## Protein composition of ribosomes purified from CSA-reconstituted human CS3BE fibroblasts [1-191 of 383]

CS3BE is an SV40-transformed fibroblast line from a Cockayne syndrome patient with a mutation in CSA (ERCC8), a component of transcription-coupled nucleotide excision repair that has also been linked to ribosome biogenesis. In this sample the line stably expresses HA-tagged CSA. Ribosomes were isolated from cytoplasmic extracts by ultracentrifugation through a high-salt sucrose cushion and analysed by label-free mass spectrometry.

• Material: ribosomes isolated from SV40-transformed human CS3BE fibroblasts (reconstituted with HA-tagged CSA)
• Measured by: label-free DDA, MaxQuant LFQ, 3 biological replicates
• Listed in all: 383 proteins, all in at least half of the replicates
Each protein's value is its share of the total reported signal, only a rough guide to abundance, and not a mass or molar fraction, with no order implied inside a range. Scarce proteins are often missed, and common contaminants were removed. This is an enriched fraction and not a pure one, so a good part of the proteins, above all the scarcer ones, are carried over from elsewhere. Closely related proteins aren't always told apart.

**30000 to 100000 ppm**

| Symbol | Accession | Known location |
| --- | --- | --- |
| RPL6 | Q02878 | cytoplasm and cytosol |
| RPL7 | P18124 | cytoplasm |
| RPS3 | P23396 | cytoplasm and nucleus |

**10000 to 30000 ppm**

| Gene name | Accession | Known location |
| --- | --- | --- |
| PABPC1 | P11940 | cytoplasm and stress granule |
| RACK1 | P63244 | cell membrane and cytoplasm |
| RPL10 | P27635 | cytoplasm |
| RPL10A | P62906 | cytoplasm |
| RPL13 | P26373 | cytoplasm |
| RPL17 | P18621 | cytoplasm |
| RPL18 | Q07020 | cytoplasm and cytosol |
| RPL18A | Q02543 | cytoplasm |
| RPL19 | P84098 | cytoplasm |
| RPL23A | P62750 | cytoplasm and nucleus |
| RPL26 | P61254 | cytoplasm |
| RPL27A | P46776 | cytoplasm |
| RPL28 | P46779 | cytoplasm |
| RPL3 | P39023 | nucleus and nucleolus |
| RPL31 | P62899 | cytoplasm |
| RPL36AL | Q969Q0 | cytoplasm |
| RPL4 | P36578 | cytoplasm |
| RPL5 | P46777 | cytoplasm and nucleus |
| RPL7A | P62424 | cytoplasm |
| RPL8 | P62917 | cytoplasm |
| RPLP0 | P05388 | nucleus and cytoplasm |
| RPS11 | P62280 | cytoplasm and nucleus |
| RPS14 | P62263 | cytoplasm and nucleus |
| RPS18 | P62269 | cytoplasm |
| RPS2 | P15880 | cytoplasm and nucleus |
| RPS27 | P42677 | cytoplasm and nucleus |
| RPS3A | P61247 | cytoplasm and nucleus |
| RPS4X | P62701 | cytoplasm and nucleus |
| RPS6 | P62753 | cytoplasm and nucleus |
| RPS8 | P62241 | cytoplasm and membrane |
| RPS9 | P46781 | cytoplasm and nucleus |
| RPSA | P08865 | cell membrane and cytoplasm |
| SERBP1 | Q8NC51 | cytoplasm and nucleus |
| YBX1 | P67809 | cytoplasm and nucleus |

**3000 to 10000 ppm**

| Symbol | Accession | Known location |
| --- | --- | --- |
| CCDC124 | Q96CT7 | cytoplasm and cytoskeleton |
| EEF2 | P13639 | cytoplasm and nucleus |
| GYS1 | P13807 |  |
| HNRNPU | Q00839 | nucleus and chromosome |
| MVP | Q14764 | cytoplasm and nucleus |
| NCL | P19338 | nucleus and nucleolus |
| PA2G4 | Q9UQ80 | cytoplasm and nucleus |
| RPL11 | P62913 | nucleus and nucleolus |
| RPL12 | P30050 | cytoplasm |
| RPL13A/RPL13AP3 | P40429 | cytoplasm |
| RPL14 | P50914 | cytoplasm |
| RPL15 | P61313 | cytoplasm |
| RPL22 | P35268 | cytoplasm |
| RPL24 | P83731 | cytoplasm |
| RPL27 | P61353 | cytoplasm and cytosol |
| RPL29 | P47914 | cytoplasm |
| RPL32 | P62910 | cytoplasm |
| RPL34 | P49207 | cytoplasm and cytosol |
| RPL36 | Q9Y3U8 | cytoplasm and cytosol |
| RPL37A | P61513 | cytoplasm |
| RPL9 | P32969 | cytoplasm |
| RPLP2 | P05387 |  |
| RPS12 | P25398 | cytoplasm and nucleus |
| RPS15 | P62841 | cytoplasm |
| RPS19 | P39019 | cytoplasm and nucleus |
| RPS20 | P60866 | cytoplasm |
| RPS21 | P63220 | cytoplasm and cytosol |
| RPS25 | P62851 | cytoplasm |
| RPS5 | P46782 | cytoplasm and nucleus |

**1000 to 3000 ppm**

| Symbol | Accession | Known location |
| --- | --- | --- |
| CAVIN1 | Q6NZI2 | membrane and caveola |
| CKAP4 | Q07065 | endoplasmic reticulum and cell membrane |
| EEF1A1/EEF1A1P5 | P68104 | cytoplasm and nucleus |
| FAM120A | Q9NZB2 | cytoplasm and cell membrane |
| FXR1 | P51114 | cytoplasm and cytoplasmic ribonucleoprotein granule |
| H1-2 | P16403 | nucleus and chromosome |
| HNRNPC | P07910 | nucleus |
| HNRNPM | P52272 | nucleus and nucleolus |
| HSP90AB1 | P08238 | cytoplasm and melanosome |
| HSPA8 | P11142 | cytoplasm and melanosome |
| IGF2BP1 | Q9NZI8 | nucleus and cytoplasm |
| IGF2BP2 | Q9Y6M1 | nucleus and cytoplasm |
| ILF3 | Q12906 | nucleus and nucleolus |
| LARP1 | Q6PKG0 | cytoplasm and cytoplasmic granule |
| PABPC4 | Q13310 | cytoplasm |
| PRKDC | P78527 | nucleus and nucleolus |
| RPL21 | P46778 | cytoplasm and cytosol |
| RPL23 | P62829 | cytoplasm |
| RPL30 | P62888 | cytoplasm |
| RPS13 | P62277 | cytoplasm and nucleus |
| RPS15A | P62244 | cytoplasm and nucleus |
| RPS16 | P62249 | cytoplasm and nucleus |
| RPS17 | P08708 | cytoplasm and nucleus |
| RPS23 | P62266 | cytoplasm and cytosol |
| RPS24 | P62847 | cytoplasm and nucleus |
| RPS7 | P62081 | cytoplasm and cytoskeleton |
| STAU1 | O95793 | cytoplasm and rough endoplasmic reticulum |
| TUBA1B | P68363 | cytoplasm and cytoskeleton |
| TUBB4B | P68371 | cytoplasm and cytoskeleton |
| YBX3 | P16989 | cytoplasm and nucleus |

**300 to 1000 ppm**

| Gene | Accession | Known location |
| --- | --- | --- |
| ATP1A1 | P05023 | cell membrane and basolateral cell membrane |
| BASP1 | P80723 | cell membrane and cell projection |
| C11orf98 | E9PRG8 |  |
| CAD | P27708 | cytoplasm and nucleus |
| CAV1 | Q03135 | Golgi and cell membrane |
| CAVIN3 | Q969G5 | cytoplasm and membrane |
| CHLSN | Q9BRJ6 | secreted |
| CLINT1 | Q14677 | cytoplasm and perinuclear region |
| CLTC | Q00610 | cytoplasmic vesicle membrane and membrane |
| DDX20 | Q9UHI6 | cytoplasm and nucleus |
| DDX21 | Q9NR30 | nucleus and nucleolus |
| DHX30 | Q7L2E3 | cytoplasm and mitochondrion |
| DHX9 | Q08211 | nucleus and nucleoplasm |
| EIF4G1 | Q04637 | cytoplasm and nucleus |
| ELAVL1 | Q15717 | cytoplasm and nucleus |
| FLNA | P21333 | cytoplasm and cell cortex |
| FXR2 | P51116 | cytoplasm and cytoplasmic ribonucleoprotein granule |
| G3BP1 | Q13283 | cytoplasm and cytosol |
| GCN1 | Q92616 | cytoplasm |
| GEMIN4 | P57678 | cytoplasm and nucleus |
| GNL3 | Q9BVP2 | nucleus and nucleolus |
| GTPBP4 | Q9BZE4 | nucleus and nucleolus |
| H1-0 | P07305 | nucleus and chromosome |
| H1-10 | Q92522 | nucleus and chromosome |
| H2BC13/H2BC14/H2BC15/… | Q99880 | nucleus and chromosome |
| HNRNPA1/HNRNPA1L2 | P09651 | nucleus and cytoplasm |
| HNRNPA3 | P51991 | nucleus |
| HNRNPD | Q14103 | nucleus and cytoplasm |
| HNRNPK | P61978 | cytoplasm and nucleus |
| HNRNPUL1 | Q9BUJ2 | nucleus |
| HNRNPUL2 | Q1KMD3 | nucleus |
| HP1BP3 | Q5SSJ5 | nucleus and chromosome |
| HSPA5 | P11021 | endoplasmic reticulum and melanosome |
| HSPD1 | P10809 | mitochondrion |
| LARP4B | Q92615 | cytoplasm and cytosol |
| LRRC59 | Q96AG4 | microsome membrane and endoplasmic reticulum |
| LYAR | Q9NX58 | nucleus and nucleolus |
| MAP7D1 | Q3KQU3 | cytoplasm and cytoskeleton |
| MOV10 | Q9HCE1 | cytoplasm and p-body |
| MRPS18B | Q9Y676 | mitochondrion |
| MRPS22 | P82650 | mitochondrion |
| MRTO4 | Q9UKD2 | nucleus and nucleolus |
| MTDH | Q86UE4 | endoplasmic reticulum and nucleus |
| MYBBP1A | Q9BQG0 | cytoplasm and nucleus |
| MYH9 | P35579 | cytoplasm and cytoskeleton |
| MYO1B | O43795 |  |
| MYO1C | O00159 | cytoplasm and nucleus |
| NPM1 | P06748 | nucleus and nucleolus |
| NSUN2 | Q08J23 | nucleus and nucleolus |
| P4HA1 | P13674 | endoplasmic reticulum |
| P4HA2 | O15460 | endoplasmic reticulum |
| P4HB | P07237 | endoplasmic reticulum and melanosome |
| PCBP2 | Q15366 | nucleus and cytoplasm |
| PRKRA | O75569 | cytoplasm and perinuclear region |
| PTMA | P06454 | nucleus |
| PWP1 | Q13610 | nucleus and nucleolus |
| RBMX/RBMXL1 | P38159 | nucleus |
| RCN1 | Q15293 | endoplasmic reticulum |
| RPL22L1 | Q6P5R6 |  |
| RPN1 | P04843 | endoplasmic reticulum and melanosome |
| RPS10/RPS10P5 | P46783 | cytoplasm and nucleus |
| RPS26/RPS26P11 | P62854 | cytoplasm and cytosol |
| RPS27A/UBB/UBC | P62979 | cytoplasm and nucleus |
| RPS27L | Q71UM5 |  |
| RRBP1 | Q9P2E9 | endoplasmic reticulum |
| SEC61B | P60468 | endoplasmic reticulum |
| SMC2 | O95347 | nucleus and cytoplasm |
| SMC4 | Q9NTJ3 | nucleus and cytoplasm |
| SPATS2L | Q9NUQ6 | cytoplasm and nucleus |
| SRPK1 | Q96SB4 | cytoplasm and nucleus |
| SSB | P05455 | nucleus |
| SYNCRIP | O60506 | cytoplasm and microsome |
| TPP2 | P29144 | cytoplasm and nucleus |
| UPF1 | Q92900 | cytoplasm and p-body |
| VIM | P08670 | cytoplasm and cytoskeleton |
| YWHAE | P62258 | nucleus and cytoplasm |
| YWHAZ | P63104 | cytoplasm and melanosome |
| ZNF622 | Q969S3 | cytoplasm and nucleus |

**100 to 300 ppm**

| Gene | Accession | Known location |
| --- | --- | --- |
| CALR | P27797 | endoplasmic reticulum and cytoplasm |
| CANX | P27824 | endoplasmic reticulum and mitochondrion |
| CAPRIN1 | Q14444 | cytoplasm and cytoplasmic ribonucleoprotein granule |
| CSE1L | P55060 | cytoplasm and nucleus |
| DDX24 | Q9GZR7 | cytoplasm and nucleus |
| FMR1 | Q06787 | cytoplasm and cytoplasmic ribonucleoprotein granule |
| HNRNPH1 | P31943 | nucleus and nucleoplasm |
| HNRNPL | P14866 | nucleus and nucleoplasm |
| HNRNPR | O43390 | nucleus and microsome |
| IGF2BP3 | O00425 | nucleus and cytoplasm |
| LARP4 | Q71RC2 | cytoplasm and stress granule |
| NOP56 | O00567 | nucleus and nucleolus |
| PURB | Q96QR8 | nucleus |
| RALY | Q9UKM9 | nucleus |
| SLC16A1 | P53985 | cell membrane and basolateral cell membrane |
| TUBB | P07437 | cytoplasm and cytoskeleton |
| YTHDF2 | Q9Y5A9 | cytoplasm and cytosol |

The most abundant proteins are core 60S and 40S ribosomal proteins, with ribosome-bound factors including YBX1, SERBP1, PABPC1, PA2G4 and elongation factor 2. Nucleolin and caveolin-1 are present as co-purifying proteins from a crude ribosome pellet.